## Proteins of whole young adult Caenorhabditis elegans under normoxia (1 to 294 of 1179)

Young adult hermaphrodite worms were grown on bacteria metabolically labelled with light or heavy lysine and arginine, then harvested directly under normal oxygen as the reference condition in a study of anoxia injury. The worms carry a mutation in oatr-1, which encodes ornithine aminotransferase. This mutation is commonly used in worm SILAC because it limits the conversion of labelled arginine into proline.

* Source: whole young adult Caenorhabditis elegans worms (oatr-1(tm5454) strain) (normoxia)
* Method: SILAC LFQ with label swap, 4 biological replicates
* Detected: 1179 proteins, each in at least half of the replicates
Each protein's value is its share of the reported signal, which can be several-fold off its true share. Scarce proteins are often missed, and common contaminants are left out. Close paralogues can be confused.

| rank | gene | protein name | amount (%) |
| --- | --- | --- | --- |
| 1 | vit-4 | Vitellogenin-4 | 5.3 |
| 2 | vit-6 | Vitellogenin-6 | 3.9 |
| 3 | vit-2 | Vitellogenin-2 | 2.7 |
| 4 | ahcy-1 | Adenosylhomocysteinase | 2.6 |
| 5 | act-2 | Actin-2 | 2.5 |
| 6 | unc-54 | Myosin-4 | 2.5 |
| 7 | eef-1A.1 | Elongation factor 1-alpha | 2.3 |
| 8 | eef-2 | Elongation factor 2 | 1.4 |
| 9 | atp-2 | ATP synthase subunit beta, mitochondrial | 1.2 |
| 10 | F46H5.3 | Probable arginine kinase F46H5.3 | 1.1 |
| 11 | hsp-1 | Heat shock protein hsp-1 | 1.1 |
| 12 | rpl-7 | Large ribosomal subunit protein uL30 | 1 |
| 13 | atp-1 | ATP synthase subunit alpha, mitochondrial | 1 |
| 14 | rpl-5 | Large ribosomal subunit protein uL18 | 0.86 |
| 15 | vit-5 | Vitellogenin-5 | 0.85 |
| 16 | ant-1.1 | ADP/ATP translocase | 0.84 |
| 17 | rpl-4 | Large ribosomal subunit protein uL4 | 0.78 |
| 18 | rack-1 | Small ribosomal subunit protein RACK1 | 0.75 |
| 19 | rps-4 | Small ribosomal subunit protein eS4 | 0.74 |
| 20 | unc-15 | Paramyosin | 0.71 |
| 21 | gpd-2 | Glyceraldehyde-3-phosphate dehydrogenase 2 | 0.67 |
| 22 | rpl-7A | Large ribosomal subunit protein eL8 | 0.64 |
| 23 | enol-1 | Enolase | 0.64 |
| 24 | tkt-1 | transketolase | 0.62 |
| 25 | rps-3A | Small ribosomal subunit protein eS1 | 0.62 |
| 26 | rps-3 | Small ribosomal subunit protein uS3 | 0.6 |
| 27 | rps-0 | Small ribosomal subunit protein uS2 | 0.59 |
| 28 | pdi-2 | Protein disulfide-isomerase 2 | 0.57 |
| 29 | rpl-3 | Large ribosomal subunit protein uL3 | 0.56 |
| 30 | rps-2 | Small ribosomal subunit protein uS5 | 0.56 |
| 31 | gdh-1 | Glutamate dehydrogenase | 0.56 |
| 32 | hsp-90 | Heat shock protein 90 | 0.53 |
| 33 | rpl-8 | Large ribosomal subunit protein uL2 | 0.52 |
| 34 | rpl-6 | Large ribosomal subunit protein eL6 | 0.52 |
| 35 | far-2 | Fatty-acid and retinol-binding protein 2 | 0.51 |
| 36 | hsp-60 | Chaperonin homolog Hsp-60, mitochondrial | 0.51 |
| 37 | rpl-18 | Large ribosomal subunit protein eL18 | 0.51 |
| 38 | acdh-1 | Short/branched chain specific acyl-CoA dehydrogenase, mitochondrial | 0.48 |
| 39 | rps-16 | Small ribosomal subunit protein uS9 | 0.47 |
| 40 | aldo-2 | Fructose-bisphosphate aldolase 2 | 0.47 |
| 41 | ndk-1 | Nucleoside diphosphate kinase | 0.45 |
| 42 | rps-8 | Small ribosomal subunit protein eS8 | 0.45 |
| 43 | rps-5 | Small ribosomal subunit protein uS7 | 0.45 |
| 44 | sams-1 | Probable S-adenosylmethionine synthase 1 | 0.45 |
| 45 | rplp-0 | Large ribosomal subunit protein uL10 | 0.43 |
| 46 | rps-9 | Small ribosomal subunit protein uS4 | 0.42 |
| 47 | rpl-13 | Large ribosomal subunit protein eL13 | 0.41 |
| 48 | rps-12 | Small ribosomal subunit protein eS12 | 0.41 |
| 49 | rps-18 | Small ribosomal subunit protein uS13 | 0.41 |
| 50 | rps-19 | Small ribosomal subunit protein eS19 | 0.4 |
| 51 | rps-11 | Small ribosomal subunit protein uS17 | 0.4 |
| 52 | mel-32 | Serine hydroxymethyltransferase | 0.38 |
| 53 | alh-8 | Probable methylmalonate-semialdehyde/malonate-semialdehyde dehydrogenase [acylating], mitochondrial | 0.37 |
| 54 | eef-1B.2 | Probable elongation factor 1-beta/1-delta 2 | 0.37 |
| 55 | crt-1 | Calreticulin | 0.35 |
| 56 | prdx-2 | Peroxiredoxin prdx-2 | 0.35 |
| 57 | pck-2 | Phosphoenolpyruvate carboxykinase [GTP] | 0.35 |
| 58 | rps-20 | Small ribosomal subunit protein uS10 | 0.34 |
| 59 | rpl-10L | Large ribosomal subunit protein uL16 | 0.34 |
| 60 | his-1 | Histone H4 | 0.34 |
| 61 | pmt-2 | Phosphoethanolamine N-methyltransferase 2 | 0.34 |
| 62 | mlc-3 | Myosin, essential light chain | 0.33 |
| 63 | rps-7 | Small ribosomal subunit protein eS7 | 0.33 |
| 64 | pud-2.1 | Up-regulated in Daf-2 domain-containing protein | 0.33 |
| 65 | rpl-17 | Large ribosomal subunit protein uL22 | 0.33 |
| 66 | rpl-18A | Large ribosomal subunit protein eL20 | 0.32 |
| 67 | dct-16 | DAF-16/FOXO Controlled, germline Tumor affecting | 0.32 |
| 68 | mdh-1 | Malate dehydrogenase, cytoplasmic | 0.32 |
| 69 | rpl-27a | Large ribosomal subunit protein uL15 | 0.31 |
| 70 | rpl-21 | Large ribosomal subunit protein eL21 | 0.31 |
| 71 | rps-10 | Plectin/eS10 N-terminal domain-containing protein | 0.31 |
| 72 | rpl-14 | Large ribosomal subunit protein eL14 | 0.31 |
| 73 | tct-1 | Translationally-controlled tumor protein homolog | 0.31 |
| 74 | vit-1 | Vitellogenin-1 | 0.31 |
| 75 | mdh-2 | Malate dehydrogenase, mitochondrial | 0.3 |
| 76 | rps-15 | Small ribosomal subunit protein uS19 | 0.3 |
| 77 | srlf-1 | SXP/RAL-2 family protein Ani s 5-like cation-binding domain-containing protein | 0.3 |
| 78 | rpl-13A | Large ribosomal subunit protein uL13 | 0.29 |
| 79 | rpl-34 | Large ribosomal subunit protein eL34 | 0.29 |
| 80 | rps-17 | Small ribosomal subunit protein eS17 | 0.28 |
| 81 | rps-14 | Small ribosomal subunit protein uS11 | 0.28 |
| 82 | hsp-3 | Heat shock 70 kDa protein C | 0.28 |
| 83 | rpl-10a | Large ribosomal subunit protein uL1 | 0.28 |
| 84 | F01G4.6 | Phosphate carrier protein, mitochondrial | 0.28 |
| 85 | adk-1 | Adenosine kinase | 0.28 |
| 86 | vha-13 | V-type proton ATPase catalytic subunit A | 0.27 |
| 87 | par-5 | 14-3-3-like protein 1 | 0.27 |
| 88 | rpl-12 | Large ribosomal subunit protein uL11 | 0.27 |
| 89 | rps-13 | Small ribosomal subunit protein uS15 | 0.27 |
| 90 | rps-6 | Small ribosomal subunit protein eS6 | 0.27 |
| 91 | lev-11 | Tropomyosin isoforms c/e | 0.27 |
| 92 | vdac-1 | Probable voltage-dependent anion-selective channel | 0.27 |
| 93 | idh-1 | Isocitrate dehydrogenase | 0.27 |
| 94 | mlc-2 | Myosin regulatory light chain 2 | 0.26 |
| 95 | tsn-1 | Staphylococcal nuclease domain-containing protein 1 | 0.26 |
| 96 | pdi-1 | Protein disulfide-isomerase 1 | 0.25 |
| 97 | cts-1 | Probable citrate synthase, mitochondrial | 0.25 |
| 98 | vgln-1 | K Homology domain-containing protein | 0.25 |
| 99 | act-5 | Actin | 0.25 |
| 100 | tbb-2 | Tubulin beta-2 chain | 0.25 |
| 101 | msp-152/msp-49/msp-19/… | Major sperm protein 152 | 0.25 |
| 102 | vha-12 | V-type proton ATPase subunit B 1 | 0.24 |
| 103 | cyn-7 | Peptidyl-prolyl cis-trans isomerase 7 | 0.24 |
| 104 | cpn-3 | Calponin-homology (CH) domain-containing protein | 0.24 |
| 105 | rpl-22 | Large ribosomal subunit protein eL22 | 0.24 |
| 106 | rpl-35A | Large ribosomal subunit protein eL33 | 0.24 |
| 107 | npa-1 | Nematode polyprotein allergen related, post-translationnally cleaved, the diverse 14.5 kDa cleavage products bind lipids and retinol (164.6 kD) (Npa-1) | 0.24 |
| 108 | rpl-27 | Large ribosomal subunit protein eL27 | 0.24 |
| 109 | rpl-32 | 60S ribosomal protein L32 | 0.23 |
| 110 | tba-2 | Tubulin alpha-2 chain | 0.23 |
| 111 | F37C4.5 | Protein F37C4.5 | 0.23 |
| 112 | rpl-11.2 | Large ribosomal subunit protein uL5B | 0.23 |
| 113 | rpl-30 | Large ribosomal subunit protein eL30 | 0.23 |
| 114 | lec-1 | 32 kDa beta-galactoside-binding lectin | 0.23 |
| 115 | rpl-24 | Large ribosomal subunit protein eL24 | 0.22 |
| 116 | aco-2 | Probable aconitate hydratase, mitochondrial | 0.22 |
| 117 | eef-1G | Probable elongation factor 1-gamma | 0.22 |
| 118 | lbp-6 | Fatty acid-binding protein homolog 6 | 0.22 |
| 119 | pud-1.2 | Up-regulated in Daf-2 domain-containing protein | 0.22 |
| 120 | rps-26 | Small ribosomal subunit protein eS26 | 0.22 |
| 121 | rpl-19 | Large ribosomal subunit protein eL19 | 0.21 |
| 122 | rpl-23 | Large ribosomal subunit protein uL14 | 0.21 |
| 123 | rpl-9 | Large ribosomal subunit protein uL6 | 0.21 |
| 124 | fib-1 | rRNA 2'-O-methyltransferase fibrillarin | 0.21 |
| 125 | his-11/his-4/his-48/… | Histone H2B 1 | 0.2 |
| 126 | rplp-2.1 | Large ribosomal subunit protein P2 | 0.2 |
| 127 | rpl-26 | Large ribosomal subunit protein uL24 | 0.2 |
| 128 | CELE_Y69A2AR.18 | F-ATPase gamma subunit | 0.2 |
| 129 | act-3/act-1 | Actin-3 | 0.2 |
| 130 | vig-1 | Hyaluronan/mRNA-binding protein domain-containing protein | 0.2 |
| 131 | sip-1 | Stress-induced protein 1 | 0.2 |
| 132 | rpl-36 | Large ribosomal subunit protein eL36 | 0.2 |
| 133 | rplp-1 | Large ribosomal subunit protein P1 | 0.2 |
| 134 | pdi-3 | Protein disulfide-isomerase | 0.2 |
| 135 | hsp-6 | Heat shock protein hsp-6 | 0.19 |
| 136 | far-1 | Fatty-acid and retinol-binding protein 1 | 0.19 |
| 137 | aco-1 | Cytoplasmic aconitate hydratase | 0.19 |
| 138 | rpl-28 | Large ribosomal subunit protein eL28 | 0.19 |
| 139 | ech-6 | Probable enoyl-CoA hydratase, mitochondrial | 0.18 |
| 140 | Q9N5U1 | Phosphorylase | 0.18 |
| 141 | rps-27 | Small ribosomal subunit protein eS27 | 0.18 |
| 142 | rpl-23A.2 | Large ribosomal subunit protein uL23B | 0.18 |
| 143 | icd-2 | Nascent polypeptide-associated complex subunit alpha | 0.18 |
| 144 | pab-1 | Polyadenylate-binding protein | 0.17 |
| 145 | gta-1 | Probable 4-aminobutyrate aminotransferase, mitochondrial | 0.17 |
| 146 | rps-15a | Ribosomal Protein, Small subunit | 0.17 |
| 147 | hphd-1 | Hydroxyacid-oxoacid transhydrogenase, mitochondrial | 0.17 |
| 148 | rps-23 | Small ribosomal subunit protein uS12 | 0.16 |
| 149 | nap-1 | Nucleosome assembly protein 1-like 1 | 0.16 |
| 150 | rpl-15 | Large ribosomal subunit protein eL15 | 0.16 |
| 151 | F27D4.1 | Probable electron transfer flavoprotein subunit alpha, mitochondrial | 0.16 |
| 152 | cyn-3 | Peptidyl-prolyl cis-trans isomerase 3 | 0.16 |
| 153 | rpl-35 | Large ribosomal subunit protein uL29 | 0.16 |
| 154 | hsp-110 | Heat shock protein 110 | 0.16 |
| 155 | cdc-48.2 | Transitional endoplasmic reticulum ATPase homolog 2 | 0.16 |
| 156 | pyk-1 | Pyruvate kinase | 0.15 |
| 157 | pgk-1 | Probable phosphoglycerate kinase | 0.15 |
| 158 | cey-2 | CSD domain-containing protein | 0.15 |
| 159 | atp-5 | ATP synthase subunit d, mitochondrial | 0.14 |
| 160 | rps-24 | Small ribosomal subunit protein eS24 | 0.14 |
| 161 | lec-6 | Galectin | 0.14 |
| 162 | aldo-1 | Fructose-bisphosphate aldolase 1 | 0.14 |
| 163 | msra-1 | peptide-methionine (S)-S-oxide reductase | 0.14 |
| 164 | asp-1 | Aspartic protease 1 | 0.14 |
| 165 | pes-9 | Peptidase M20 dimerisation domain-containing protein | 0.14 |
| 166 | cgh-1 | ATP-dependent RNA helicase cgh-1 | 0.14 |
| 167 | got-2.2 | Aspartate aminotransferase | 0.14 |
| 168 | tpi-1 | Triosephosphate isomerase | 0.14 |
| 169 | mup-2 | Troponin T | 0.13 |
| 170 | rbm-3.2 | RRM domain-containing protein | 0.13 |
| 171 | vit-3 | Vitellogenin-3 | 0.13 |
| 172 | nol-58 | Nop domain-containing protein | 0.13 |
| 173 | eat-6 | Sodium/potassium-transporting ATPase subunit alpha | 0.13 |
| 174 | rpl-37A | Large ribosomal subunit protein eL43 | 0.13 |
| 175 | unc-27 | Troponin I 2 | 0.13 |
| 176 | acaa-2 | 3-ketoacyl-CoA thiolase, mitochondrial | 0.12 |
| 177 | inf-1 | Eukaryotic initiation factor 4A | 0.12 |
| 178 | ucr-1 | Cytochrome b-c1 complex subunit 1, mitochondrial | 0.12 |
| 179 | mig-6 | Papilin | 0.12 |
| 180 | acer-1 | Acetyl-CoA hydrolase | 0.12 |
| 181 | lec-2 | Galectin | 0.12 |
| 182 | rps-28 | Small ribosomal subunit protein eS28 | 0.12 |
| 183 | sca-1 | Calcium-transporting ATPase | 0.12 |
| 184 | nol-56 | Nucleolar protein 56 | 0.12 |
| 185 | rps-29 | Small ribosomal subunit protein uS14 | 0.12 |
| 186 | dim-1 | Disorganized muscle protein 1 | 0.12 |
| 187 | alh-1 | Aldehyde dehydrogenase domain-containing protein | 0.11 |
| 188 | ftt-2 | 14-3-3-like protein 2 | 0.11 |
| 189 | kat-1 | Acetyl-CoA acetyltransferase homolog, mitochondrial | 0.11 |
| 190 | rps-25 | Small ribosomal subunit protein eS25 | 0.11 |
| 191 | sdha-1 | Succinate dehydrogenase [ubiquinone] flavoprotein subunit, mitochondrial | 0.11 |
| 192 | dld-1 | Dihydrolipoyl dehydrogenase, mitochondrial | 0.11 |
| 193 | gln-3 | Glutamine synthetase | 0.11 |
| 194 | fum-1 | Probable fumarate hydratase, mitochondrial | 0.11 |
| 195 | atp-4 | ATP synthase-coupling factor 6, mitochondrial | 0.11 |
| 196 | sec-61 |  | 0.1 |
| 197 | vha-8 | V-type proton ATPase subunit E | 0.1 |
| 198 | rps-21 | Small ribosomal subunit protein eS21 | 0.1 |
| 199 | rplp-2.2 | Large ribosomal subunit protein P2 | 0.1 |
| 200 | icd-1 | Transcription factor BTF3 homolog | 0.1 |
| 201 | tnt-2 | Troponin T | 0.1 |
| 202 | myo-1 | Myosin-1 | 0.1 |
| 203 | lap-2 | Putative aminopeptidase W07G4.4 | 0.098 |
| 204 | etfb-1 | Electron transfer flavoprotein subunit beta | 0.098 |
| 205 | asb-2 | ATP synthase F(0) complex subunit B2, mitochondrial | 0.098 |
| 206 | C07D8.6 | NADP-dependent oxidoreductase domain-containing protein | 0.098 |
| 207 | anc-1 | Nuclear anchorage protein 1 | 0.096 |
| 208 | car-1 | Protein LSM14 homolog car-1 | 0.096 |
| 209 | cyc-2.1 | Cytochrome c 2.1 | 0.094 |
| 210 | rpl-31 | Large ribosomal subunit protein eL31 | 0.091 |
| 211 | alh-9 | Putative aldehyde dehydrogenase family 7 member A1 homolog | 0.091 |
| 212 | lbp-2 | Fatty acid-binding protein homolog 2 | 0.09 |
| 213 | his-40 | Histone H3 | 0.09 |
| 214 | htz-1 | Histone H2A.V | 0.088 |
| 215 | imb-3 | Importin N-terminal domain-containing protein | 0.088 |
| 216 | exc-15 | NADP-dependent oxidoreductase domain-containing protein | 0.088 |
| 217 | atp-3 | Oligomycin sensitivity conferral protein | 0.088 |
| 218 | cyn-5 | Peptidyl-prolyl cis-trans isomerase 5 | 0.088 |
| 219 | pas-5 | Proteasome subunit alpha type-5 | 0.087 |
| 220 | ogdh-1 | 2-oxoglutarate dehydrogenase, mitochondrial | 0.086 |
| 221 | ola-1 | Obg-like ATPase 1 | 0.086 |
| 222 | C05C10.3 | Probable succinyl-CoA:3-ketoacid coenzyme A transferase, mitochondrial | 0.086 |
| 223 | gpd-1 | Glyceraldehyde-3-phosphate dehydrogenase 1 | 0.085 |
| 224 | CELE_Y22D7AL.10 | 10 kDa heat shock protein, mitochondrial | 0.084 |
| 225 | dhs-25 | (3R)-3-hydroxyacyl-CoA dehydrogenase | 0.082 |
| 226 | pyp-1 | Inorganic pyrophosphatase 1 | 0.082 |
| 227 | pam-1 | Puromycin-sensitive aminopeptidase | 0.082 |
| 228 | fln-1 | Calponin-homology (CH) domain-containing protein | 0.081 |
| 229 | chc-1 | Probable clathrin heavy chain 1 | 0.081 |
| 230 | pud-3 | 5C820 | 0.081 |
| 231 | fau-1 | Ubiquitin-like domain-containing protein | 0.08 |
| 232 | dlat-1 | Dihydrolipoyllysine-residue acetyltransferase component of pyruvate dehydrogenase complex, mitochondrial | 0.079 |
| 233 | ilys-5 | lysozyme | 0.079 |
| 234 | sars-1 | Probable serine--tRNA ligase, cytoplasmic | 0.077 |
| 235 | myo-2 | Myosin-2 | 0.077 |
| 236 | ctsa-1.1 | Serine carboxypeptidase ctsa-1.1 | 0.077 |
| 237 | gsr-1 | Glutathione reductase, mitochondrial | 0.077 |
| 238 | clik-1 | Calponin-like protein OV9M | 0.076 |
| 239 | phb-1 | Mitochondrial prohibitin complex protein 1 | 0.076 |
| 240 | iff-1 | Eukaryotic translation initiation factor 5A-1 | 0.076 |
| 241 | prmt-1 | Protein arginine N-methyltransferase 1 | 0.075 |
| 242 | pat-10 | EF-hand domain-containing protein | 0.075 |
| 243 | mai-2 | ATPase inhibitor mai-2, mitochondrial | 0.075 |
| 244 | his-74 | Histone H3.3-like type 2 | 0.073 |
| 245 | pas-6 | Proteasome subunit alpha type-1 | 0.072 |
| 246 | prdx-3 | Probable peroxiredoxin prdx-3 | 0.072 |
| 247 | lbp-9 | Fatty acid-binding protein homolog 9 | 0.071 |
| 248 | ech-1.2 | Trifunctional enzyme subunit alpha, mitochondrial | 0.07 |
| 249 | myo-3 | Myosin-3 | 0.07 |
| 250 | acbp-1 | Acyl-CoA-binding protein homolog 1 | 0.07 |
| 251 | C32F10.8 | alanine transaminase | 0.07 |
| 252 | alh-12 | Aldehyde dehydrogenase domain-containing protein | 0.07 |
| 253 | ran-1 | GTP-binding nuclear protein ran-1 | 0.069 |
| 254 | icl-1 | Bifunctional glyoxylate cycle protein | 0.069 |
| 255 | cpl-1 | Cathepsin L-like | 0.068 |
| 256 | rpl-23A.1 | Large ribosomal subunit protein uL23A | 0.068 |
| 257 | upb-1 | Beta-ureidopropionase | 0.068 |
| 258 | irg-7 | Protein irg-7 | 0.068 |
| 259 | hach-1 | 3-hydroxyisobutyryl-CoA hydrolase, mitochondrial | 0.067 |
| 260 | gpi-1 | Glucose-6-phosphate isomerase | 0.067 |
| 261 | ssb-1 | Lupus La protein | 0.067 |
| 262 | unc-87 | Protein unc-87 | 0.066 |
| 263 | ipgm-1 | 2,3-bisphosphoglycerate-independent phosphoglycerate mutase | 0.066 |
| 264 | CELE_T02G5.7 | Acetyl-CoA C-acetyltransferase | 0.066 |
| 265 | hpd-1 | 4-hydroxyphenylpyruvate dioxygenase | 0.066 |
| 266 | F58F12.1 | ATP synthase subunit delta, mitochondrial | 0.066 |
| 267 | pdhb-1 | Pyruvate dehydrogenase E1 component subunit beta, mitochondrial | 0.065 |
| 268 | C30G12.2 | DeHydrogenases, Short chain | 0.065 |
| 269 | myo-5 | MYOsin heavy chain structural genes | 0.065 |
| 270 | mthf-1 | Probable methylenetetrahydrofolate reductase (NADPH) | 0.065 |
| 271 | pas-3 | Proteasome subunit alpha type-4 | 0.064 |
| 272 | fah-1 | Fumarylacetoacetase | 0.063 |
| 273 | cct-2 | T-complex protein 1 subunit beta | 0.06 |
| 274 | cct-1 | T-complex protein 1 subunit alpha | 0.06 |
| 275 | uba-1 | E1 ubiquitin-activating enzyme | 0.06 |
| 276 | sqd-1 | RRM domain-containing protein | 0.059 |
| 277 | zig-12 | Ig-like domain-containing protein | 0.059 |
| 278 | cct-4 | T-complex protein 1 subunit delta | 0.058 |
| 279 | idha-1 | Probable isocitrate dehydrogenase [NAD] subunit alpha, mitochondrial | 0.058 |
| 280 | glp-4 | Valine--tRNA ligase | 0.057 |
| 281 | fbp-1 | Fructose-1,6-bisphosphatase isozyme 2 | 0.057 |
| 282 | dlst-1 | Dihydrolipoyllysine-residue succinyltransferase component of 2-oxoglutarate dehydrogenase complex, mitochondrial | 0.057 |
| 283 | lea-1 | Plant Late Embryo Abundant (LEA) related | 0.057 |
| 284 | snu-13 | Small nuclear ribonucleoprotein associated homolog 13 | 0.057 |
| 285 | ril-1 | RNAi-Induced Longevity | 0.057 |
| 286 | trap-4 | Translocon-associated protein subunit delta | 0.056 |
| 287 | CELE_Y71F9AL.9 | CUE domain-containing protein | 0.056 |
| 288 | cey-3 | CSD domain-containing protein | 0.056 |
| 289 | enpl-1 | Endoplasmin homolog | 0.054 |
| 290 | asp-6 | Aspartic protease 6 | 0.054 |
| 291 | gst-1 | Glutathione S-transferase P | 0.053 |
| 292 | CELE_T13F3.6 | T20D4.11-like domain-containing protein | 0.053 |
| 293 | ivd-1 | Isovaleryl-CoA dehydrogenase, mitochondrial | 0.053 |
| 294 | tald-1 | Transaldolase | 0.053 |

Yolk proteins lead the list: vitellogenins 4, 6 and 2 are made in the adult intestine and passed to developing oocytes. Body-wall muscle proteins (actin-2, myosin unc-54, paramyosin and arginine kinase) also rank high, alongside translation elongation factors, many ribosomal proteins, glycolytic enzymes and mitochondrial ATP synthase subunits.